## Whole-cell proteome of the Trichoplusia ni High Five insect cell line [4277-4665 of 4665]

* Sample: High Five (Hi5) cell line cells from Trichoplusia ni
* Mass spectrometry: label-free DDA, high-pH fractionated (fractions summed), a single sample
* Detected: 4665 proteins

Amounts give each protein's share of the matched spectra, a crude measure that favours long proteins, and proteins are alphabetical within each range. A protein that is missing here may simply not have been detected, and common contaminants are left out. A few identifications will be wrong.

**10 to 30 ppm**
gene	name
Hsp24.6	Alpha-crystallin A chain-like
LOC113491626	Uncharacterized protein LOC113491626 isoform X1
LOC113491636	Gelsolin, cytoplasmic-like
LOC113491727	Neuferricin homolog
LOC113491749	FGGY carbohydrate kinase domain-containing protein
LOC113491754	Probable peptide chain release factor C12orf65, mitochondrial isoform X1
LOC113491832	UPF0587 protein GA18326
LOC113491928	UDP-N-acetylglucosamine transferase subunit ALG14
LOC113491938	Uncharacterized protein LOC113491938
LOC113492048	Facilitated trehalose transporter Tret1-like
LOC113492090	Uncharacterized protein LOC113492090 isoform X1
LOC113492107	Zinc finger protein 1 homolog
LOC113492122	DNA repair and recombination protein RAD54-like
LOC113492126	transmembrane protein 94-like
LOC113492158	Elongator complex protein 6
LOC113492183	Uncharacterized protein LOC113492183
LOC113492200	Uncharacterized protein LOC113492200
LOC113492219	Hexosyltransferase
LOC113492224	Dynein heavy chain 3, axonemal
LOC113492363	Uncharacterized protein LOC113492363
LOC113492364	Regulatory protein zeste
LOC113492369	Serine hydrolase-like protein 2
LOC113492495	Actin maturation protease
LOC113492496	Wiskott-Aldrich syndrome protein family member
LOC113492502	Transcription factor Adf-1-like
LOC113492523	Mediator of RNA polymerase II transcription subunit 18
LOC113492541	Uncharacterized protein LOC113492541
LOC113492548	Uncharacterized protein LOC113492548 isoform X1
LOC113492549	maleylacetoacetate isomerase
LOC113492551	Kynurenine formamidase isoform X1
LOC113492552	Carbohydrate sulfotransferase 3
LOC113492556	Uncharacterized protein LOC113492556
LOC113492659	Uncharacterized protein LOC113492659
LOC113492809	Esterase FE4-like
LOC113492853	Steroid receptor RNA activator 1-like
LOC113492863	Uncharacterized protein LOC113492863 isoform X1
LOC113492953	Zinc finger protein Xfin-like
LOC113492954	Protein arginine N-methyltransferase 9-like
LOC113492961	Transcription initiation factor IIF subunit alpha
LOC113492965	Nondiscriminating glutamyl-tRNA synthetase EARS2, mitochondrial
LOC113493044	Moesin/ezrin/radixin homolog 1
LOC113493045	FERM, ARHGEF and pleckstrin domain-containing protein 1-like
LOC113493090	Transcription factor SOX-14-like isoform X1
LOC113493116	Uncharacterized protein LOC113493116
LOC113493143	Asparagine synthetase domain-containing protein CG17486
LOC113493225	Uncharacterized protein LOC113493225
LOC113493287	KDEL motif-containing protein 1-like
LOC113493340	Zinc finger HIT domain-containing protein 2
LOC113493422	F-box only protein 9
LOC113493467	RING-type E3 ubiquitin transferase
LOC113493470	CDK5 and ABL1 enzyme substrate 2 isoform X1
LOC113493473	V-type proton ATPase subunit
LOC113493525	Transcription termination factor 5, mitochondrial-like
LOC113493540	Microsomal glutathione S-transferase 1
LOC113493569	Transcription factor Adf-1-like
LOC113493741	Leucine-zipper-like transcriptional regulator 1 isoform X3
LOC113493776	Uncharacterized protein LOC113493776 isoform X1
LOC113493781	Phosphatidylinositol 3-kinase catalytic subunit type 3
LOC113493843	Very-long-chain (3R)-3-hydroxyacyl-CoA dehydratase
LOC113493892	Mediator of RNA polymerase II transcription subunit 25
LOC113493899	Transport and Golgi organization protein 2 isoform X1
LOC113494092	Zinc finger protein 613-like isoform X1
LOC113494094	Zinc finger protein 200-like
LOC113494125	Coiled-coil-helix-coiled-coil-helix domain-containing protein 7
LOC113494129	Protein wntless
LOC113494208	Peroxisomal membrane protein PEX13
LOC113494276	N-acetyltransferase eco-like
LOC113494279	Origin recognition complex subunit 6-like
LOC113494280	RNA-binding protein fusilli isoform X2
LOC113494329	Uncharacterized protein LOC113494329 isoform X1
LOC113494354	Zinc transporter 2-like isoform X1
LOC113494407	Uncharacterized protein LOC113494407 isoform X1
LOC113494454	Rhophilin-2 isoform X1
LOC113494459	Origin recognition complex subunit 5
LOC113494486	ZZ-type zinc finger-containing protein 3
LOC113494514	Venom serine carboxypeptidase-like
LOC113494581	Cysteine-rich with EGF-like domain protein 2 isoform X1
LOC113494627	tRNA N(3)-methylcytidine methyltransferase
LOC113494740	Uncharacterized protein LOC113494740 isoform X1
LOC113494766	Uncharacterized protein LOC113494766
LOC113494768	Neurofilament heavy polypeptide-like isoform X1
LOC113494770	TBC1 domain family member 7
LOC113494794	Deoxynucleoside kinase-like
LOC113494984	Uncharacterized protein LOC113494984
LOC113495055	Proton-coupled folate transporter-like
LOC113495154	Craniofacial development protein 2-like
LOC113495205	tRNA-dihydrouridine(20a/20b) synthase
LOC113495247	FAD synthase
LOC113495248	Proton-coupled folate transporter-like
LOC113495401	Uncharacterized protein LOC113495401 isoform X1
LOC113495458	PDZ and LIM domain protein Zasp isoform X1
LOC113495480	Iron-sulfur cluster assembly 1 homolog, mitochondrial
LOC113495560	Heat shock protein 68-like
LOC113495668	Uncharacterized protein LOC113495668 isoform X1
LOC113495734	Dephospho-CoA kinase domain-containing protein
LOC113495759	Ribosomal protein S6 kinase delta-1-like isoform X1
LOC113495804	Nuclear factor related to kappa-B-binding protein
LOC113495844	Ribonuclease 3
LOC113495851	Mitochondrial ribonuclease P catalytic subunit
LOC113495996	Uncharacterized protein LOC113495996
LOC113496000	DNA repair and recombination protein RAD54-like
LOC113496079	tRNA-splicing endonuclease subunit Sen34
LOC113496081	Uncharacterized protein LOC113496081
LOC113496147	3-phosphoinositide-dependent protein kinase 1
LOC113496200	Alpha-mannosidase
LOC113496231	Regulatory protein zeste
LOC113496303	Histone-lysine N-methyltransferase, H3 lysine-79 specific
LOC113496328	TAF5-like RNA polymerase II p300/CBP-associated factor-associated factor 65 kDa subunit 5L
LOC113496379	GILT-like protein 1
LOC113496414	Solute carrier family 12 member 8
LOC113496449	Uncharacterized protein LOC113496449
LOC113496457	Uncharacterized protein LOC113496457
LOC113496512	GPI ethanolamine phosphate transferase 1
LOC113496563	Patj homolog
LOC113496580	Uncharacterized protein LOC113496580 isoform X1
LOC113496593	Uncharacterized protein LOC113496593
LOC113496810	Guanine nucleotide exchange factor DBS-like isoform X1
LOC113496888	F-box/LRR-repeat protein 14-like
LOC113496894	Uncharacterized protein LOC113496894 isoform X1
LOC113496984	Lipid scramblase CLPTM1L
LOC113497143	Mediator of RNA polymerase II transcription subunit 8
LOC113497174	Uncharacterized protein LOC113497174
LOC113497248	Palmitoyltransferase
LOC113497316	Glyoxylate reductase/hydroxypyruvate reductase
LOC113497327	Uncharacterized protein LOC113497327
LOC113497333	xanthine dehydrogenase
LOC113497335	Uncharacterized protein LOC113497335
LOC113497340	Uncharacterized protein LOC113497340
LOC113497423	Longitudinals lacking protein, isoforms H/M/V-like
LOC113497467	Regulatory protein zeste
LOC113497504	Integrin alpha-PS4-like isoform X1
LOC113497552	UDP-galactose transporter senju isoform X1
LOC113497565	NF-kappa-B inhibitor cactus-like
LOC113497575	Phosphatidylinositol 3-kinase regulatory subunit gamma
LOC113497654	Galectin
LOC113497664	Phosphatidylinositol 3,4,5-trisphosphate 3-phosphatase and dual-specificity protein phosphatase PTEN
LOC113497716	STE20-related kinase adapter protein alpha isoform X1
LOC113497754	Glucose dehydrogenase
LOC113497814	5-hydroxytryptamine receptor 3E-like
LOC113497875	Threonine aspartase 1
LOC113497895	Monocarboxylate transporter 10-like
LOC113497903	Lysine-specific histone demethylase 1A-like isoform X1
LOC113497930	Zinc finger protein 77-like
LOC113497937	Nuclear receptor subfamily 2 group C member 2 isoform X1
LOC113497939	MAM and LDL-receptor class A domain-containing protein 2-like
LOC113497978	[histone H3]-dimethyl-L-lysine(36) demethylase
LOC113497988	Uncharacterized protein LOC113497988
LOC113498002	sphingosine kinase
LOC113498029	N-acetylneuraminate 9-O-acetyltransferase
LOC113498048	Protein lifeguard 1 isoform X1
LOC113498077	Uncharacterized protein LOC113498077
LOC113498090	Transmembrane protein 223
LOC113498097	dual-specificity kinase
LOC113498098	[histone H3]-lysine(27) N-trimethyltransferase
LOC113498101	Carbonyl reductase
LOC113498129	Uncharacterized protein LOC113498129 isoform X1
LOC113498138	Protein lethal(2)essential for life-like
LOC113498197	Tenascin-X-like
LOC113498257	Uncharacterized protein LOC113498257 isoform X1
LOC113498295	Histone-lysine N-methyltransferase
LOC113498446	BET1 homolog
LOC113498519	trypsin
LOC113498543	Cyclin-dependent kinase 2-interacting protein
LOC113498626	PAN2-PAN3 deadenylation complex catalytic subunit PAN2
LOC113498630	Putative inorganic phosphate cotransporter
LOC113498686	Uncharacterized protein LOC113498686
LOC113498694	Glia maturation factor beta
LOC113498706	Anaphase-promoting complex subunit 2
LOC113498715	Protein max
LOC113498720	Probable Rho GTPase-activating protein CG5521 isoform X1
LOC113498743	Uncharacterized protein LOC113498743 isoform X1
LOC113498771	Kelch-like protein 40b
LOC113498787	Uncharacterized protein LOC113498787
LOC113498832	Phosphatidylinositol-glycan biosynthesis class X protein
LOC113498850	unspecific monooxygenase
LOC113498914	vitamin-K-epoxide reductase (warfarin-sensitive)
LOC113498923	HSPB1-associated protein 1 homolog
LOC113498928	Complex I intermediate-associated protein 30, mitochondrial
LOC113498973	inositol-polyphosphate 5-phosphatase
LOC113499030	Caspase-4
LOC113499064	Uncharacterized protein C1orf198 homolog
LOC113499149	Mitochondrial pyruvate carrier
LOC113499165	Chromosome transmission fidelity protein 18 homolog
LOC113499190	Uncharacterized protein LOC113499190
LOC113499197	Serine/threonine-protein kinase 40
LOC113499217	E3 ubiquitin-protein ligase TRAIP-like
LOC113499264	Transcription factor GAGA-like isoform X1
LOC113499304	Protein MCM10 homolog
LOC113499315	UDP-glucuronosyltransferase
LOC113499318	Peroxisomal biogenesis factor 3
LOC113499354	Cysteine-rich hydrophobic domain-containing protein 2
LOC113499374	Uncharacterized protein LOC113499374 isoform X1
LOC113499377	Serine protease inhibitor 77Ba-like
LOC113499476	Copper homeostasis protein cutC homolog
LOC113499501	Graves disease carrier protein-like isoform X1
LOC113499519	pseudouridine 5'-phosphatase
LOC113499529	Transcription initiation factor TFIID subunit 12
LOC113499558	Uncharacterized protein LOC113499558
LOC113499679	UDP-glucuronosyltransferase
LOC113499828	Calcium-binding mitochondrial carrier protein SCaMC-2
LOC113499834	AF4/FMR2 family member lilli
LOC113499910	Uncharacterized protein LOC113499910
LOC113499942	PiggyBac transposable element-derived protein 2-like isoform X1
LOC113500024	malate synthase
LOC113500042	Uncharacterized protein LOC113500042
LOC113500129	AN1-type zinc finger protein 1-like
LOC113500267	Regucalcin
LOC113500366	LARGE xylosyl- and glucuronyltransferase 2-like
LOC113500474	Myophilin-like
LOC113500513	Protein GDAP2 homolog
LOC113500521	Uncharacterized protein LOC113500521
LOC113500554	PCI domain-containing protein 2 homolog
LOC113500675	Uncharacterized protein LOC113500675
LOC113500693	RNA-binding motif protein, X-linked 2
LOC113500744	Uncharacterized protein LOC113500744
LOC113500779	Cytosolic carboxypeptidase-like protein 5 isoform X1
LOC113500908	Uncharacterized protein LOC113500908
LOC113500919	Methionyl-tRNA formyltransferase, mitochondrial
LOC113500924	Vacuolar protein sorting-associated protein 51 homolog
LOC113500985	Sodium/potassium-transporting ATPase subunit beta-1-like
LOC113501054	Sodium-coupled monocarboxylate transporter 1-like isoform X1
LOC113501113	Uncharacterized protein LOC113501113
LOC113501122	Serine/threonine-protein kinase ATM
LOC113501132	Uncharacterized protein LOC113501132
LOC113501136	Protein cornichon homolog 4
LOC113501141	Uncharacterized protein LOC113501141
LOC113501192	Mediator of RNA polymerase II transcription subunit 15
LOC113501198	Protein crossbronx homolog
LOC113501207	Serine/threonine-protein phosphatase 1 regulatory subunit 10-like
LOC113501386	Bromodomain-containing protein 7-like
LOC113501452	RNA polymerase-associated protein LEO1-like
LOC113501470	Protein timeless
LOC113501491	Inosine triphosphate pyrophosphatase
LOC113501517	E2 NEDD8-conjugating enzyme
LOC113501545	Fat-like cadherin-related tumor suppressor homolog
LOC113501558	Endoplasmic reticulum-Golgi intermediate compartment protein 3
LOC113501559	Transcription termination factor 3, mitochondrial
LOC113501560	THAP domain-containing protein 1-like
LOC113501670	Uncharacterized protein LOC113501670
LOC113501750	Kinase suppressor of Ras 2 isoform X1
LOC113501794	Elongation factor 1-alpha
LOC113501799	Uncharacterized protein LOC113501799
LOC113501821	Uncharacterized protein LOC113501821 isoform X1
LOC113501825	Protein-S-isoprenylcysteine O-methyltransferase
LOC113501840	Glycosaminoglycan xylosylkinase homolog
LOC113501856	Myosin-11-like isoform X1
LOC113501862	ubiquitinyl hydrolase 1
LOC113501997	Sulfite oxidase
LOC113502001	Mitotic spindle assembly checkpoint protein MAD2B-like
LOC113502005	Lipoyltransferase 1, mitochondrial
LOC113502020	DNA ligase 4
LOC113502046	Transmembrane protein 222
LOC113502169	Dynein heavy chain 8, axonemal-like
LOC113502175	Poly(U)-specific endoribonuclease homolog
LOC113502356	Regulatory protein zeste
LOC113502401	Isovaleryl-CoA dehydrogenase, mitochondrial
LOC113502405	Histone acetyltransferase KAT6B-like
LOC113502542	Gonadal protein gdl
LOC113502559	Carboxylic ester hydrolase
LOC113502688	Discoidin domain-containing receptor 2-like isoform X1
LOC113502728	Transcriptional repressor protein YY1-like isoform X1
LOC113502767	Ceramide synthase 5-like isoform X1
LOC113502862	5-formyltetrahydrofolate cyclo-ligase
LOC113502876	Uncharacterized protein LOC113502876
LOC113502946	Vacuolar protein sorting-associated protein 26C
LOC113502993	Trichoplein keratin filament-binding protein-like
LOC113503043	Zinc finger protein 501-like isoform X1
LOC113503062	Histone deacetylase
LOC113503110	Yemanuclein
LOC113503186	Protein I'm not dead yet
LOC113503346	Beta-ureidopropionase
LOC113503385	Probable ATP-dependent RNA helicase DHX34 isoform X1
LOC113503386	snRNA-activating protein complex subunit 3
LOC113503408	2-oxoglutarate and iron-dependent oxygenase domain-containing protein 3-like
LOC113503409	Mitochondrial import inner membrane translocase subunit Tim29
LOC113503415	furin
LOC113503440	Centrosomal protein of 120 kDa-like
LOC113503503	Uncharacterized protein LOC113503503
LOC113503542	Uncharacterized protein LOC113503542
LOC113503578	Sorbitol dehydrogenase
LOC113503651	Methyltransferase-like protein 25
LOC113503662	Uncharacterized protein LOC113503662 isoform X1
LOC113503696	Zinc finger protein 883-like
LOC113503705	Uncharacterized protein LOC113503705 isoform X1
LOC113503718	Selenoprotein K-like
LOC113503787	AN1-type zinc finger protein 4-like
LOC113503862	Nucleoporin NUP42
LOC113503947	Uncharacterized protein LOC113503947
LOC113503991	Uncharacterized protein LOC113503991
LOC113504118	G patch domain-containing protein 4
LOC113504181	phenylalanine 4-monooxygenase
LOC113504240	Angiogenic factor with G patch and FHA domains 1
LOC113504269	Phosphatidylinositol 4-phosphate 5-kinase type-1 alpha-like isoform X1
LOC113504394	DNA oxidative demethylase ALKBH2
LOC113504422	Ribosomal protein S6 kinase
LOC113504426	Uncharacterized protein LOC113504426
LOC113504432	Uncharacterized protein LOC113504432
LOC113504434	BTB/POZ domain-containing protein 9
LOC113504476	Tetraspanin-14-like
LOC113504477	Uncharacterized protein LOC113504477
LOC113504521	Protein melted isoform X1
LOC113504529	Mediator of RNA polymerase II transcription subunit 9
LOC113504534	Fidgetin-like protein 1
LOC113504552	E3 ubiquitin-protein ligase RNF34 isoform X1
LOC113504570	Matrix metalloproteinase-2-like isoform X1
LOC113504651	Glycolipid transfer protein
LOC113504677	Uncharacterized protein LOC113504677
LOC113504761	OPA3-like protein CG13603
LOC113504849	Activity-regulated cytoskeleton associated protein 2-like
LOC113504912	N-alpha-acetyltransferase 80 isoform X1
LOC113504922	Molybdopterin synthase catalytic subunit
LOC113504963	DDB1- and CUL4-associated factor 5-like
LOC113505035	Uncharacterized protein LOC113505035
LOC113505132	Uncharacterized protein LOC113505132
LOC113505206	Uncharacterized protein LOC113505154
LOC113505209	Uncharacterized protein LOC113505209 isoform X1
LOC113505228	Centromere protein X
LOC113505289	Ceramide-1-phosphate transfer protein
LOC113505315	SRR1-like protein
LOC113505316	Protein FMC1 homolog
LOC113505336	DnaJ homolog subfamily C member 21
LOC113505397	Minor histocompatibility antigen H13
LOC113505423	Formin-like protein 5
LOC113505461	Zinc finger protein 431-like isoform X1
LOC113505463	Zinc finger protein 1 homolog isoform X1
LOC113505492	Uncharacterized protein LOC113505492
LOC113505494	Zinc finger protein 26-like
LOC113505509	Uncharacterized protein LOC113505509 isoform X1
LOC113505521	StAR-related lipid transfer protein 7, mitochondrial-like isoform X1
LOC113505571	F-box only protein 28-like
LOC113505579	Dol-P-Glc:Glc(2)Man(9)GlcNAc(2)-PP-Dol alpha-1,2-glucosyltransferase
LOC113505611	Protein hunchback
LOC113505643	Hemolin
LOC113505655	Hemolin
LOC113505720	[histone H3]-trimethyl-L-lysine(9) demethylase
LOC113505762	Tetratricopeptide repeat protein 7B-like
LOC113505765	Golgin-45
LOC113505772	U6 snRNA-associated Sm-like protein LSm1
LOC113505776	LYR motif-containing protein 2
LOC113505829	UDP-N-acetylglucosamine transferase subunit ALG13
LOC113505846	RNA polymerase-associated protein CTR9 homolog
LOC113505852	cyclic pyranopterin monophosphate synthase
LOC113505880	Uncharacterized protein LOC113505880 isoform X1
LOC113506245	non-specific serine/threonine protein kinase
LOC113506271	U4/U6 small nuclear ribonucleoprotein Prp4
LOC113506315	Vacuolar protein sorting-associated protein 54
LOC113506328	Protein Daple
LOC113506372	Ribosome biogenesis protein NSA2 homolog
LOC113506497	unspecific monooxygenase
LOC113506657	Uncharacterized protein LOC113506657 isoform X1
LOC113506721	Beta-mannosidase
LOC113506777	Protein IWS1 homolog isoform X1
LOC113506802	Uncharacterized protein LOC113506802
LOC113506885	Glycine cleavage system P protein
LOC113506910	Protein asteroid-like
LOC113507047	Uncharacterized protein LOC113507047
LOC113507077	Transmembrane emp24 domain-containing protein 5-like
LOC113507106	Uncharacterized F-box/LRR-repeat protein C02F5.7-like
LOC113507118	Dynamin
LOC113507245	Cobatoxin-like protein
LOC113507305	Alkyl transferase
LOC113507355	DNA-directed RNA polymerases I and III subunit RPAC2
LOC113507393	Uncharacterized protein LOC113507393 isoform X1
LOC113507455	Protein bric-a-brac 1-like
LOC113507472	SLIT-ROBO Rho GTPase-activating protein 2-like
LOC113507486	Uncharacterized protein LOC113507486 isoform X1
LOC113507530	Uncharacterized protein LOC113507530
LOC113507582	Heparan-alpha-glucosaminide N-acetyltransferase isoform X1
LOC113507608	Cyclic AMP response element-binding protein A
LOC113507626	DNA repair protein RAD50-like
LOC113507690	RNA guanine-N7 methyltransferase activating subunit-like isoform X3
LOC113507721	Fibrillin-1-like
LOC113507795	Islet cell autoantigen 1
LOC113508017	Kelch-like protein diablo
LOC113508103	Prostaglandin reductase 1
LOC113508204	Protein doublesex-like
LOC113508376	Uncharacterized protein LOC113508376 isoform X1
LOC113508465	Uncharacterized protein LOC113508465
LOC113508499	sphingomyelin phosphodiesterase
LOC113508504	Epoxide hydrolase 4-like
LOC113508520	Protein scalloped-like
LOC113508522	Tetratricopeptide repeat protein 17
LOC113508553	Alkylated DNA repair protein alkB homolog 8
LOC113508809	Uncharacterized protein LOC113508809
LOC113508870	protein-tyrosine-phosphatase
LOC113508877	Zinc finger protein 521-like
LOC113508926	Zinc finger protein Xfin-like isoform X1
LOC113509006	Uncharacterized protein LOC113509006 isoform X1
LOC113509027	Gelsolin-like